Title: Protein content of uninduced human HEK-293 cells carrying an inducible oligomerization-deficient GFP-TDP-43 (6M) transgene (1 to 414 of 5387)

These HEK-293 cells carry one copy of a GFP-tagged TDP-43 variant with six point mutations that stop the protein from forming its normal oligomers, placed under a doxycycline-inducible promoter. TDP-43 is a nuclear RNA-binding protein involved in splicing and other steps of RNA metabolism, and it aggregates in ALS and frontotemporal dementia. Here the cells were left without doxycycline, so the mutant transgene was not switched on, and whole-cell lysates were analysed by label-free mass spectrometry.

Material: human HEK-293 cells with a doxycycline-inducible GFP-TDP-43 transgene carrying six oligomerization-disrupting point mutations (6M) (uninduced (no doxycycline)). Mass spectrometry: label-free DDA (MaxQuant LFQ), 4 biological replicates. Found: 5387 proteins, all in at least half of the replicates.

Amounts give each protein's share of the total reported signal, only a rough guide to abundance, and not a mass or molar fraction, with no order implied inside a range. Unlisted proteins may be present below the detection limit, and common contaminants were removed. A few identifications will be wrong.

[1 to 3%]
ACTG1 (Actin, cytoplasmic 2)
ENO1 (Alpha-enolase)
HSP90AB1 (Heat shock protein HSP 90-beta)
HSPA8 (Heat shock cognate 71 kDa protein)
HSPD1 (60 kDa heat shock protein, mitochondrial)
TUBA1B (Tubulin alpha-1B chain)
VIM (Vimentin)

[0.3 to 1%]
ACTN4 (Alpha-actinin-4)
ALDOA (Fructose-bisphosphate aldolase A)
ATP5F1B (ATP synthase F(1) complex subunit beta, mitochondrial)
CCT8 (T-complex protein 1 subunit theta)
CKB (Creatine kinase B-type)
EEF1A1/EEF1A1P5 (Elongation factor 1-alpha 1)
EEF2 (Elongation factor 2)
FASN (Fatty acid synthase)
FLNA (Filamin-A)
GAPDH (Glyceraldehyde-3-phosphate dehydrogenase)
GPI (Glucose-6-phosphate isomerase)
H1-4 (Histone H1.4)
H2AC14/H2AC12/H2AJ/… (Histone H2A type 1-J)
H2BC9/H2BC18 (Histone H2B type 1-H)
H3C15/H3-3A/H3C1/… (Histone H3.2)
H4C1 (Histone H4)
HNRNPA2B1 (Heterogeneous nuclear ribonucleoproteins A2/B1)
HNRNPK (Heterogeneous nuclear ribonucleoprotein K)
HNRNPU (Heterogeneous nuclear ribonucleoprotein U)
HSP90AA1 (Heat shock protein HSP 90-alpha)
HSP90B1 (Endoplasmin)
HSPA1B/HSPA1A (Heat shock 70 kDa protein 1B)
HSPA9 (Stress-70 protein, mitochondrial)
LDHA (L-lactate dehydrogenase A chain)
LDHB (L-lactate dehydrogenase B chain)
NCL (Nucleolin)
NME2/NME2P1 (Nucleoside diphosphate kinase B)
NPM1 (Nucleophosmin)
PARP1 (Poly [ADP-ribose] polymerase 1)
PGK1 (Phosphoglycerate kinase 1)
PKM (Pyruvate kinase PKM)
PPIA (Peptidyl-prolyl cis-trans isomerase A)
PRDX1 (Peroxiredoxin-1)
TPI1 (Triosephosphate isomerase)
TUBB (Tubulin beta chain)
TUBB4B (Tubulin beta-4B chain)
UBA1 (Ubiquitin-like modifier-activating enzyme 1)
YWHAE (14-3-3 protein epsilon)

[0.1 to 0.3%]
ACLY (ATP-citrate synthase)
ADNP (Activity-dependent neuroprotector homeobox protein)
AHCY (Adenosylhomocysteinase)
ANP32A (Acidic leucine-rich nuclear phosphoprotein 32 family member A)
ATIC (Bifunctional purine biosynthesis protein ATIC)
ATP1A1 (Sodium/potassium-transporting ATPase subunit alpha-1)
ATP5F1A (ATP synthase F(1) complex subunit alpha, mitochondrial)
C1QBP (Complement component 1 Q subcomponent-binding protein, mitochondrial)
CALR (Calreticulin)
CAND1 (Cullin-associated NEDD8-dissociated protein 1)
CANX (Calnexin)
CCT2 (T-complex protein 1 subunit beta)
CCT3 (T-complex protein 1 subunit gamma)
CCT4 (T-complex protein 1 subunit delta)
CCT5 (T-complex protein 1 subunit epsilon)
CCT6A (T-complex protein 1 subunit zeta)
CCT7 (T-complex protein 1 subunit eta)
CFL1 (Cofilin-1)
CLTC (Clathrin heavy chain 1)
CS (Citrate synthase, mitochondrial)
CSE1L (Exportin-2)
DDX17 (Probable ATP-dependent RNA helicase DDX17)
DDX21 (Nucleolar RNA helicase 2)
DDX39B (Spliceosome RNA helicase DDX39B)
DDX5 (Probable ATP-dependent RNA helicase DDX5)
DHX9 (ATP-dependent RNA helicase A)
DPYSL5 (Dihydropyrimidinase-related protein 5)
DYNC1H1 (Cytoplasmic dynein 1 heavy chain 1)
EEF1B2 (Elongation factor 1-beta)
EEF1D (Elongation factor 1-delta)
EEF1G (Elongation factor 1-gamma)
EIF4A1 (Eukaryotic initiation factor 4A-I)
EIF4G1 (Eukaryotic translation initiation factor 4 gamma 1)
EIF5A/EIF5AL1/EIF5A2 (Eukaryotic translation initiation factor 5A-1)
FKBP4 (Peptidyl-prolyl cis-trans isomerase FKBP4)
FLNB (Filamin-B)
G3BP1 (Ras GTPase-activating protein-binding protein 1)
GDI2 (Rab GDP dissociation inhibitor beta)
GLO1 (Lactoylglutathione lyase)
H2BC17 (Histone H2B type 1-O)
HNRNPA1 (Heterogeneous nuclear ribonucleoprotein A1)
HNRNPC (Heterogeneous nuclear ribonucleoproteins C1/C2)
HNRNPD (Heterogeneous nuclear ribonucleoprotein D0)
HNRNPF (Heterogeneous nuclear ribonucleoprotein F)
HNRNPH1 (Heterogeneous nuclear ribonucleoprotein H)
HNRNPL (Heterogeneous nuclear ribonucleoprotein L)
HNRNPM (Heterogeneous nuclear ribonucleoprotein M)
HNRNPR (Heterogeneous nuclear ribonucleoprotein R)
HPRT1 (Hypoxanthine-guanine phosphoribosyltransferase)
HSPA4 (Heat shock 70 kDa protein 4)
HSPA5 (Endoplasmic reticulum chaperone BiP)
HSPE1 (10 kDa heat shock protein, mitochondrial)
IGF2BP1 (Insulin-like growth factor 2 mRNA-binding protein 1)
ILF3 (Interleukin enhancer-binding factor 3)
KHSRP (Far upstream element-binding protein 2)
KPNA2 (Importin subunit alpha-1)
KPNB1 (Importin subunit beta-1)
KRT8 (Keratin, type II cytoskeletal 8)
LMNB1 (Lamin-B1)
LRPPRC (Leucine-rich PPR motif-containing protein, mitochondrial)
LRRC59 (Leucine-rich repeat-containing protein 59)
MACROH2A1 (Core histone macro-H2A.1)
MATR3 (Matrin-3)
MDH2 (Malate dehydrogenase, mitochondrial)
MKI67 (Proliferation marker protein Ki-67)
MTHFD1 (C-1-tetrahydrofolate synthase, cytoplasmic)
MYH10 (Myosin-10)
MYH9 (Myosin-9)
NAP1L1 (Nucleosome assembly protein 1-like 1)
NASP (Nuclear autoantigenic sperm protein)
NME1 (Nucleoside diphosphate kinase A)
NONO (Non-POU domain-containing octamer-binding protein)
P4HB (Protein disulfide-isomerase)
PA2G4 (Proliferation-associated protein 2G4)
PABPC1 (Polyadenylate-binding protein 1)
PCBP1 (Poly(rC)-binding protein 1)
PCBP2 (Poly(rC)-binding protein 2)
PCNA (Proliferating cell nuclear antigen)
PDIA3 (Protein disulfide-isomerase A3)
PDIA4 (Protein disulfide-isomerase A4)
PDIA6 (Protein disulfide-isomerase A6)
PEBP1 (Phosphatidylethanolamine-binding protein 1)
PFN1 (Profilin-1)
PGAM1 (Phosphoglycerate mutase 1)
PHB1 (Prohibitin 1)
PHGDH (D-3-phosphoglycerate dehydrogenase)
PLS3 (Plastin-3)
PPA1 (Inorganic pyrophosphatase)
PPP2R1A (Serine/threonine-protein phosphatase 2A 65 kDa regulatory subunit A alpha isoform)
PRDX3 (Thioredoxin-dependent peroxide reductase, mitochondrial)
PRDX6 (Peroxiredoxin-6)
PRKDC (DNA-dependent protein kinase catalytic subunit)
PRPF8 (Pre-mRNA-processing-splicing factor 8)
PTGES3 (Prostaglandin E synthase 3)
RACK1 (Small ribosomal subunit protein RACK1)
RAN (GTP-binding nuclear protein Ran)
RANBP1 (Ran-specific GTPase-activating protein)
RBBP7 (Histone-binding protein RBBP7)
RPL10A (Large ribosomal subunit protein uL1)
RPL12 (Large ribosomal subunit protein uL11)
RPL17 (Large ribosomal subunit protein uL22)
RPL23 (Large ribosomal subunit protein uL14)
RPL23A (Large ribosomal subunit protein uL23)
RPL3 (Large ribosomal subunit protein uL3)
RPL31 (Large ribosomal subunit protein eL31)
RPL4 (Large ribosomal subunit protein uL4)
RPL5 (Large ribosomal subunit protein uL18)
RPL6 (Large ribosomal subunit protein eL6)
RPL7 (Large ribosomal subunit protein uL30)
RPL7A (Large ribosomal subunit protein eL8)
RPLP0/RPLP0P6 (Large ribosomal subunit protein uL10)
RPLP2 (Large ribosomal subunit protein P2)
RPS12 (Small ribosomal subunit protein eS12)
RPS19 (Small ribosomal subunit protein eS19)
RPS2 (Small ribosomal subunit protein uS5)
RPS25 (Small ribosomal subunit protein eS25)
RPS27A/UBA52/UBB/… (Ubiquitin-ribosomal protein eS31 fusion protein)
RPS3 (Small ribosomal subunit protein uS3)
RPS3A (Small ribosomal subunit protein eS1)
RPS4X/RPS4Y2 (Small ribosomal subunit protein eS4, X isoform)
RPS8 (Small ribosomal subunit protein eS8)
RPS9 (Small ribosomal subunit protein uS4)
RPSA (Small ribosomal subunit protein uS2)
SET/SETSIP (Protein SET)
SFPQ (Splicing factor, proline- and glutamine-rich)
SLC25A5 (ADP/ATP translocase 2)
SOD1 (Superoxide dismutase [Cu-Zn])
SPTAN1 (Spectrin alpha chain, non-erythrocytic 1)
SPTBN1 (Spectrin beta chain, non-erythrocytic 1)
SSB (Lupus La protein)
SSBP1 (Single-stranded DNA-binding protein, mitochondrial)
ST13/ST13P4/ST13P5 (Hsc70-interacting protein)
STIP1 (Stress-induced-phosphoprotein 1)
SUMO2 (Small ubiquitin-related modifier 2)
SYNCRIP (Heterogeneous nuclear ribonucleoprotein Q)
TAGLN2 (Transgelin-2)
TARS1 (Threonine--tRNA ligase 1, cytoplasmic)
TCP1 (T-complex protein 1 subunit alpha)
TKT (Transketolase)
TMPO (Lamina-associated polypeptide 2, isoform alpha)
TRIM28 (Transcription intermediary factor 1-beta)
TUFM (Elongation factor Tu, mitochondrial)
TXN (Thioredoxin)
UCHL1 (Ubiquitin carboxyl-terminal hydrolase isozyme L1)
VCL (Vinculin)
VCP (Transitional endoplasmic reticulum ATPase)
XRCC5 (X-ray repair cross-complementing protein 5)
XRCC6 (X-ray repair cross-complementing protein 6)
YWHAB (14-3-3 protein beta/alpha)
YWHAQ (14-3-3 protein theta)
YWHAZ (14-3-3 protein zeta/delta)

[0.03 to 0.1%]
AARS1 (Alanine--tRNA ligase, cytoplasmic)
ACAT1 (Acetyl-CoA acetyltransferase, mitochondrial)
ACO2 (Aconitate hydratase, mitochondrial)
AIFM1 (Apoptosis-inducing factor 1, mitochondrial)
AK2 (Adenylate kinase 2, mitochondrial)
ALDH18A1 (Delta-1-pyrroline-5-carboxylate synthase)
ALYREF (THO complex subunit 4)
ANXA2/ANXA2P2 (Annexin A2)
ANXA5 (Annexin A5)
ANXA6 (Annexin A6)
APEX1 (DNA repair nuclease/redox regulator APEX1)
ARHGDIA (Rho GDP-dissociation inhibitor 1)
ATP2A2 (Sarcoplasmic/endoplasmic reticulum calcium ATPase 2)
ATP5PD (ATP synthase peripheral stalk subunit d, mitochondrial)
BCCIP (BRCA2 and CDKN1A-interacting protein)
CA2 (Carbonic anhydrase 2)
CAD (Multifunctional protein CAD)
CALM3/CALM2/CALM1 (Calmodulin-3)
CALU (Calumenin)
CAP1 (Adenylyl cyclase-associated protein 1)
CAPRIN1 (Caprin-1)
CAPZA1 (F-actin-capping protein subunit alpha-1)
CDC5L (Cell division cycle 5-like protein)
CDK1 (Cyclin-dependent kinase 1)
CHD4 (Chromodomain-helicase-DNA-binding protein 4)
CKAP4 (Cytoskeleton-associated protein 4)
COPA (Coatomer subunit alpha)
COX5A (Cytochrome c oxidase subunit 5A, mitochondrial)
CSDE1 (Cold shock domain-containing protein E1)
CSTB (Cystatin-B)
CTPS1 (CTP synthase 1)
DARS1 (Aspartate--tRNA ligase, cytoplasmic)
DCTN2 (Dynactin subunit 2)
DDX1 (ATP-dependent RNA helicase DDX1)
DDX3X (ATP-dependent RNA helicase DDX3X)
DDX46 (Probable ATP-dependent RNA helicase DDX46)
DLD (Dihydrolipoyl dehydrogenase, mitochondrial)
DNAJA1 (DnaJ homolog subfamily A member 1)
DNAJC7 (DnaJ homolog subfamily C member 7)
EFTUD2 (116 kDa U5 small nuclear ribonucleoprotein component)
EIF1AX/EIF1AY (Eukaryotic translation initiation factor 1A, X-chromosomal)
EIF2S3/EIF2S3B (Eukaryotic translation initiation factor 2 subunit 3)
EIF3A (Eukaryotic translation initiation factor 3 subunit A)
EIF3B (Eukaryotic translation initiation factor 3 subunit B)
EIF3C/EIF3CL (Eukaryotic translation initiation factor 3 subunit C)
EIF3G (Eukaryotic translation initiation factor 3 subunit G)
EIF3I (Eukaryotic translation initiation factor 3 subunit I)
EIF3L (Eukaryotic translation initiation factor 3 subunit L)
ENO2 (Gamma-enolase)
EPRS1 (Bifunctional glutamate/proline--tRNA ligase)
ERH (Enhancer of rudimentary homolog)
ETFA (Electron transfer flavoprotein subunit alpha, mitochondrial)
EZR (Ezrin)
FARSB (Phenylalanine--tRNA ligase beta subunit)
FUBP1 (Far upstream element-binding protein 1)
GANAB (Neutral alpha-glucosidase AB)
GART (Trifunctional purine biosynthetic protein adenosine-3)
GATD3 (Glutamine amidotransferase-like class 1 domain-containing protein 3, mitochondrial)
GCN1 (Stalled ribosome sensor GCN1)
GLRX3 (Glutaredoxin-3)
GLUD1/GLUD2 (Glutamate dehydrogenase 1, mitochondrial)
GMPS (GMP synthase [glutamine-hydrolyzing])
GOT2 (Aspartate aminotransferase, mitochondrial)
GSTO1 (Glutathione S-transferase omega-1)
H2AZ2/H2AZ1 (Histone H2A.V)
HDGF (Hepatoma-derived growth factor)
HDLBP (Vigilin)
HINT1 (Adenosine 5'-monophosphoramidase HINT1)
HMGCS1 (Hydroxymethylglutaryl-CoA synthase, cytoplasmic)
HNRNPA0 (Heterogeneous nuclear ribonucleoprotein A0)
HNRNPA3 (Heterogeneous nuclear ribonucleoprotein A3)
HNRNPDL (Heterogeneous nuclear ribonucleoprotein D-like)
HSPH1 (Heat shock protein 105 kDa)
IARS1 (Isoleucine--tRNA ligase, cytoplasmic)
IMMT (MICOS complex subunit MIC60)
IMPDH2 (Inosine-5'-monophosphate dehydrogenase 2)
IPO4 (Importin-4)
IPO5 (Importin-5)
IQGAP1 (Ras GTPase-activating-like protein IQGAP1)
IRS4 (Insulin receptor substrate 4)
KHDRBS1 (KH domain-containing, RNA-binding, signal transduction-associated protein 1)
KIF5B (Kinesin-1 heavy chain)
KRT18 (Keratin, type I cytoskeletal 18)
KRT19 (Keratin, type I cytoskeletal 19)
KTN1 (Kinectin)
LARP1 (La-related protein 1)
LARS1 (Leucine--tRNA ligase, cytoplasmic)
LMNA (Prelamin-A/C)
LTA4H (Leukotriene A-4 hydrolase)
LUC7L2 (Putative RNA-binding protein Luc7-like 2)
MARS1 (Methionine--tRNA ligase, cytoplasmic)
MCM3 (DNA replication licensing factor MCM3)
MCM4 (DNA replication licensing factor MCM4)
MDH1 (Malate dehydrogenase, cytoplasmic)
MIF (Macrophage migration inhibitory factor)
MYL6 (Myosin light polypeptide 6)
NACA (Nascent polypeptide-associated complex subunit alpha)
NAXE (NAD(P)H-hydrate epimerase)
NOLC1 (Nucleolar and coiled-body phosphoprotein 1)
NOP2 (28S rRNA (cytosine(4447)-C(5))-methyltransferase)
NOP56 (Nucleolar protein 56)
NOP58 (Nucleolar protein 58)
NPEPPS (Puromycin-sensitive aminopeptidase)
NSUN2 (RNA cytosine C(5)-methyltransferase NSUN2)
NUDC (Nuclear migration protein nudC)
NUMA1 (Nuclear mitotic apparatus protein 1)
NUTF2 (Nuclear transport factor 2)
OAT (Ornithine aminotransferase, mitochondrial)
OLA1 (Obg-like ATPase 1)
PABPC4 (Polyadenylate-binding protein 4)
PAICS (Bifunctional phosphoribosylaminoimidazole carboxylase/phosphoribosylaminoimidazole succinocarboxamide synthetase)
PARK7 (Parkinson disease protein 7)
PDCD6IP (Programmed cell death 6-interacting protein)
PDHB (Pyruvate dehydrogenase E1 component subunit beta, mitochondrial)
PFKP (ATP-dependent 6-phosphofructokinase, platelet type)
PGD (6-phosphogluconate dehydrogenase, decarboxylating)
PGRMC1 (Membrane-associated progesterone receptor component 1)
PHB2 (Prohibitin-2)
PNP (Purine nucleoside phosphorylase)
PPIB (Peptidyl-prolyl cis-trans isomerase B)
PRDX2 (Peroxiredoxin-2)
PRDX4 (Peroxiredoxin-4)
PRKCSH (Glucosidase 2 subunit beta)
PRMT5 (Protein arginine N-methyltransferase 5)
PRPF19 (Pre-mRNA-processing factor 19)
PSMA5 (Proteasome subunit alpha type-5)
PSMA7 (Proteasome subunit alpha type-7)
PSMC1 (26S proteasome regulatory subunit 4)
PSMC2 (26S proteasome regulatory subunit 7)
PSMC3 (26S proteasome regulatory subunit 6A)
PSMC4 (26S proteasome regulatory subunit 6B)
PSMC5 (26S proteasome regulatory subunit 8)
PSMC6 (26S proteasome regulatory subunit 10B)
PSMD11 (26S proteasome non-ATPase regulatory subunit 11)
PSME3 (Proteasome activator complex subunit 3)
PTBP1 (Polypyrimidine tract-binding protein 1)
RANBP2 (E3 SUMO-protein ligase RanBP2)
RANGAP1 (Ran GTPase-activating protein 1)
RARS1 (Arginine--tRNA ligase, cytoplasmic)
RBBP4 (Histone-binding protein RBBP4)
RBMX (RNA-binding motif protein, X chromosome)
RCN1 (Reticulocalbin-1)
RPL10 (Large ribosomal subunit protein uL16)
RPL11 (Large ribosomal subunit protein uL5)
RPL13 (Large ribosomal subunit protein eL13)
RPL13A/RPL13AP3 (Large ribosomal subunit protein uL13)
RPL15 (Large ribosomal subunit protein eL15)
RPL18 (Large ribosomal subunit protein eL18)
RPL19 (Large ribosomal subunit protein eL19)
RPL24 (Large ribosomal subunit protein eL24)
RPL26 (Large ribosomal subunit protein uL24)
RPL27 (Large ribosomal subunit protein eL27)
RPL27A (Large ribosomal subunit protein uL15)
RPL28 (Large ribosomal subunit protein eL28)
RPL29 (Large ribosomal subunit protein eL29)
RPL8 (Large ribosomal subunit protein uL2)
RPL9 (Large ribosomal subunit protein uL6)
RPN1 (Dolichyl-diphosphooligosaccharide--protein glycosyltransferase subunit 1)
RPS11 (Small ribosomal subunit protein uS17)
RPS13 (Small ribosomal subunit protein uS15)
RPS14 (Small ribosomal subunit protein uS11)
RPS16 (Small ribosomal subunit protein uS9)
RPS17 (Small ribosomal subunit protein eS17)
RPS18 (Small ribosomal subunit protein uS13)
RPS20 (Small ribosomal subunit protein uS10)
RPS21 (Small ribosomal subunit protein eS21)
RPS27 (Small ribosomal subunit protein eS27)
RPS5 (Small ribosomal subunit protein uS7)
RPS6 (Small ribosomal subunit protein eS6)
RTCB (RNA-splicing ligase RtcB homolog)
RUVBL1 (RuvB-like 1)
RUVBL2 (RuvB-like 2)
SAFB (Scaffold attachment factor B1)
SERBP1 (SERPINE1 mRNA-binding protein 1)
SF3A1 (Splicing factor 3A subunit 1)
SF3A3 (Splicing factor 3A subunit 3)
SF3B1 (Splicing factor 3B subunit 1)
SF3B2 (Splicing factor 3B subunit 2)
SF3B3 (Splicing factor 3B subunit 3)
SFN (14-3-3 protein sigma)
SHMT2 (Serine hydroxymethyltransferase, mitochondrial)
SMC1A (Structural maintenance of chromosomes protein 1A)
SMC2 (Structural maintenance of chromosomes protein 2)
SMC3 (Structural maintenance of chromosomes protein 3)
SND1 (Staphylococcal nuclease domain-containing protein 1)
SNRNP200 (U5 small nuclear ribonucleoprotein 200 kDa helicase)
SRRT (Serrate RNA effector molecule homolog)
SRSF1 (Serine/arginine-rich splicing factor 1)
SRSF2 (Serine/arginine-rich splicing factor 2)
SRSF3 (Serine/arginine-rich splicing factor 3)
SRSF6 (Serine/arginine-rich splicing factor 6)
SRSF9 (Serine/arginine-rich splicing factor 9)
SSRP1 (FACT complex subunit SSRP1)
STMN1 (Stathmin)
STRAP (Serine-threonine kinase receptor-associated protein)
SUB1 (Activated RNA polymerase II transcriptional coactivator p15)
SUPT16H (FACT complex subunit SPT16)
TAF15 (TATA-binding protein-associated factor 2N)
TALDO1 (Transaldolase)
TBCA (Tubulin-specific chaperone A)
TBCB (Tubulin-folding cofactor B)
TCOF1 (Treacle protein)
TetR
TLN1 (Talin-1)
TOP1 (DNA topoisomerase 1)
TOP2A (DNA topoisomerase 2-alpha)
TPR (Nucleoprotein TPR)
TRAP1 (Heat shock protein 75 kDa, mitochondrial)
TUBB8 (Tubulin beta-8 chain)
TXNDC5 (Thioredoxin domain-containing protein 5)
U2AF2 (Splicing factor U2AF 65 kDa subunit)
UBE2N/UBE2NL (Ubiquitin-conjugating enzyme E2 N)
UQCRC1 (Cytochrome b-c1 complex subunit 1, mitochondrial)
VARS1 (Valine--tRNA ligase)
VDAC1 (Non-selective voltage-gated ion channel VDAC1)
VDAC2 (Non-selective voltage-gated ion channel VDAC2)
YARS1 (Tyrosine--tRNA ligase, cytoplasmic)
YBX1 (Y-box-binding protein 1)

The most abundant proteins are the usual ones of proliferating cultured cells: actin, tubulins, vimentin, heat-shock chaperones, glycolytic enzymes and core histones. Creatine kinase B is prominent, a known feature of HEK-293 cells.